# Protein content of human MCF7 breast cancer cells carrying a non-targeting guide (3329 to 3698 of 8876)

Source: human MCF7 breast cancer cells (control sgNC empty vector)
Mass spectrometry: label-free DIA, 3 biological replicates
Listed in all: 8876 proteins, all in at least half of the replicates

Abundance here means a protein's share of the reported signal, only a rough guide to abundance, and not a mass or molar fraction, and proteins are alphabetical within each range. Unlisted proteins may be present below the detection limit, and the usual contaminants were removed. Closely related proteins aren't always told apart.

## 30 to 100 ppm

AAAS
AAMDC
ABCC5
ABCD3
ACOT8
ACP6
ADAM17
ADD3
AGL
AGR2
AGRN
AKAP13
AKAP8
ALDH16A1
ALG1
AMBRA1
ANAPC1
ANKRD52
ANKZF1
AP3S2
APOL2
APOOL
ARFIP1
ARHGAP35
ARL5A
ASL
ATG5
ATP6V0A4
ATRX
B3GAT3
B3GNT2
BAD
BAG2
BAK1
BCR
BET1L
C15orf40
C1orf122
C1orf198
C3
C6orf47
CA12
CAB39
CAB39L
CAMK2D
CAMSAP3
CARS2
CCDC12
CCDC25
CCNT1
CD276
CDC40
CDC42BPB
CDC42BPG
CDK4
CELSR2
CHAMP1
CHD7
CHMP2B
CHMP6
CHORDC1
CHPT1
CHRAC1
CHTF18
CLCC1
CLN6
CNOT3
COMMD10
COMMD3
COMMD5
COPS7A
COQ5
COX16
COX20
CSNK1E
CSNK2A2
CTU2
CUL5
CWC22
CXorf38
DAAM1
DAP
DBT
DCAF11
DCAKD
DDX39A
DDX56
DDX60
DHRS2
DIS3L2
DMXL2
DNAJB12
DNTTIP1
DOHH
DOP1B
DPF2
DTX3L
EEF1AKMT4
EIF2B3
EIF4E2
EMSY
EPB41L5
EPHB3
EPHB4
ERAL1
ERCC2
FAM107B
FAM133B
FAM210A
FKBP14
FLAD1
FOXRED1
GCC1
GCFC2
GFM1
GINS4
GMFB
GPT2
GTF2E1
GTF2H2C
HABP2
HECTD1
HEL-176
HMGB2
HSPA2
HTT
ICA1
IGBP1
IGFBP5
IGSF8
IKBKG
IMPACT
INTS11
INTS13
INTS3
KDF1
KDM5C
KIF13B
KIF14
KIF1A
KIF21A
KIF2A
KIF4A
KLHDC4
KNOP1
KRI1
LDHD
LLPH
LRRC1
LUC7L
M6PR
MAD1L1
MAZ
MDN1
MED1
MED17
MED20
MGAT2
MGME1
MIA3
MLF2
MMAB
MOB2
MON2
MPHOSPH6
MPP7
MRPL10
MRPL21
MRPL23
MRPL3
MRPL33
MRPS18B
MRPS9
MYL6B
MYO1D
MYO5B
MYORG
NAA38
NADK2
NCOR1
NDUFA13
NDUFAF1
NEMP1
NENF
NFIC
NIPSNAP3A
NISCH
NKAP
NOL8
NOL9
NOP14
NOP53
NPC2
NRF1
NSA2
NSD3
NT5C2
NT5C3A
NT5DC3
NUB1
NUDT9
NUMB
NUMBL
NUSAP1
OAS1
ODR4
OGFOD1
ORC3
OSBP2
OSBPL9
PAIP2
PATZ1
PAXBP1
PCYT2
PDCD2L
PDF
PDLIM5
PDZD11
PEF1
PELO
PEPD
PGM3
PHKG2
PIGS
PIK3CB
PLPP2
PNPLA2
PODXL
POGK
POLD2
POLG
POLR3K
POLRMT
POP7
POU2F1
PPM1D
PRMT3
PROCR
PROM2
PRPSAP1
PRRC2B
PRSS8
PTPRJ
PUDP
PUM2
PYGL
QRSL1
QTRT2
RAB11FIP1
RAB23
RAB34
RAB3GAP2
RAB9A
RABGAP1
RACGAP1
RAD18
RAI14
RALBP1
RAPH1
RASA1
RASAL2
RBM19
RBM26
REEP6
RELCH
RETREG2
REXO4
RFC1
RFX1
RGS19
RHOF
RHPN2
RIC8A
RIOK1
RIOK3
RIOX1
RLF
RNF31
ROCK2
ROMO1
RPE
RPF1
SAMD1
SDC4
SEMA3C
SFSWAP
SFXN2
SGPL1
SHPK
SLC25A15
SLC25A17
SLC29A1
SLC30A7
SLC37A4
SLC44A1
SLC4A7
SLITRK6
SNRNP48
SNX17
SPG7
SRBD1
SRP19
SSBP2
ST3GAL1
STAMBP
STAU2
STXBP1
SULT1A1
TACC1
TACC3
TAF7
TAP2
TASP1
TBC1D23
TBC1D4
TCF20
TFAP2C
TFB2M
THYN1
TJP3
TMEM9
TMX3
TOR1A
TOR3A
TRABD
TRAF2
TRAFD1
TRAM1
TRAPPC1
TRIAP1
TRIM16
TRMT1
TRMT2A
TRMT6
TRPS1
TRRAP
TSEN54
TSSC4
TWF2
UAP1
UBAC1
UBAC2
UBE2L6
UBE4B
UNC93B1
URB2
USP47
UTP6
VIRMA
VPS16
VRK2
WASH
WASHC2C
WDFY1
WDR11
WDR43
WDR55
WDR89
WRAP53
XRN1
YIPF4
YY1
ZBTB11
ZC3H14
ZC3H18
ZC3H4
ZC3HC1
ZNF217
ZNF768
ZPR1